Proteins co-purifying with FLAG-tagged wild-type URI1 from human HEK293T cells

URI1 (unconventional prefoldin RPB5 interactor) is a prefoldin-like subunit of the PAQosome that binds the shared RNA polymerase subunit RPB5 and helps assemble RNA polymerase II. FLAG-tagged wild-type URI1 was transiently expressed in HEK293T cells, purified with anti-FLAG beads and compared with empty-vector purifications.

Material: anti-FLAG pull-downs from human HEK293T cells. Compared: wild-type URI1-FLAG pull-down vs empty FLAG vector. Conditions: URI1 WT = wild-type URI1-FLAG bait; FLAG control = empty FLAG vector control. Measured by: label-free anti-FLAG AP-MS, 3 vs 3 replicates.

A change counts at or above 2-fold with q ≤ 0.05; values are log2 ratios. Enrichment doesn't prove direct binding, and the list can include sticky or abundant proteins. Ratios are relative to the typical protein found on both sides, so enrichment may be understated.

Of 311 proteins tested, 38 were enriched.

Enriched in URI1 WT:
URI1 (Unconventional prefoldin RPB5 interactor 1)	+18.1, 3/3 agree
PFDN2 (Prefoldin subunit 2)	+4.8, 3/3 agree
DNAJA2 (DnaJ homolog subfamily A member 2)	+3.8, 3/3 agree
RPAP3 (RNA polymerase II-associated protein 3)	+3.6, 3/3 agree
SLC25A5 (ADP/ATP translocase 2)	+3.4, 3/3 agree
DNAJA1 (DnaJ homolog subfamily A member 1)	+3.2, 3/3 agree
TUBA1A/TUBA3D/TUBA3C/… (Tubulin alpha-1A chain)	+3.2, 3/3 agree
HSPA8 (Heat shock cognate 71 kDa protein)	+3.0, 3/3 agree
SLC25A3 (Solute carrier family 25 member 3)	+2.9, 3/3 agree
SLC25A6 (ADP/ATP translocase 3)	+2.8, 3/3 agree
TUBA1B/TUBA4A (Tubulin alpha-1B chain)	+2.7, 3/3 agree
SSR4 (Translocon-associated protein subunit delta)	+2.5, 3/3 agree
HSPA1B/HSPA1A (Heat shock 70 kDa protein 1B)	+2.4, 3/3 agree
RPS27 (Small ribosomal subunit protein eS27)	+2.4, 3/3 agree
TUBB (Tubulin beta chain)	+2.1, 3/3 agree
TUBB4B (Tubulin beta-4B chain)	+2.1, 3/3 agree
SLC25A11 (Mitochondrial 2-oxoglutarate/malate carrier protein)	+2.0, 3/3 agree
GRN (Progranulin)	+1.9, 3/3 agree
RUVBL1 (RuvB-like 1)	+1.8, 3/3 agree
SSR1 (Translocon-associated protein subunit alpha)	+1.5, 3/3 agree
RPS18 (Small ribosomal subunit protein uS13)	+1.4, 3/3 agree
RUVBL2 (RuvB-like 2)	+1.4, 3/3 agree
IRS4 (Insulin receptor substrate 4)	+1.2, 3/3 agree
MAP1B/MAP1A (Microtubule-associated protein 1B)	+1.2, 2/2 agree
HSPA9 (Stress-70 protein, mitochondrial)	+1.1, 3/3 agree

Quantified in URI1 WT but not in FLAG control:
POLR2E (DNA-directed RNA polymerases I, II, and III subunit RPABC1)	3/3 replicates
DNAAF10 (Dynein axonemal assembly factor 10)	3/3 replicates
ASDURF (ASNSD1 upstream open reading frame protein)	3/3 replicates
UXT (Protein UXT)	3/3 replicates
PDRG1 (p53 and DNA damage-regulated protein 1)	3/3 replicates
POLR2B (DNA-directed RNA polymerase II subunit RPB2)	3/3 replicates
RPS17 (Small ribosomal subunit protein eS17)	3/3 replicates
POLR2I (DNA-directed RNA polymerase II subunit RPB9)	3/3 replicates
POLR2A (DNA-directed RNA polymerase II subunit RPB1)	3/3 replicates
POLR1C (DNA-directed RNA polymerases I and III subunit RPAC1)	3/3 replicates
DNAJA3 (DnaJ homolog subfamily A member 3, mitochondrial)	3/3 replicates
VBP1 (Prefoldin subunit 3)	3/3 replicates
POLR2C (DNA-directed RNA polymerase II subunit RPB3)	3/3 replicates

Co-purifying proteins include other prefoldin-like module members (PFDN2, UXT, PDRG1, ASDURF), the canonical prefoldin subunit VBP1, R2TP components (RPAP3, RUVBL1, RUVBL2), DNAAF10 and several RNA polymerase II subunits, including POLR2E (RPB5). Chaperones of the HSP70 and DNAJA families, tubulins and mitochondrial carriers are also enriched and may partly reflect binding to an overexpressed bait.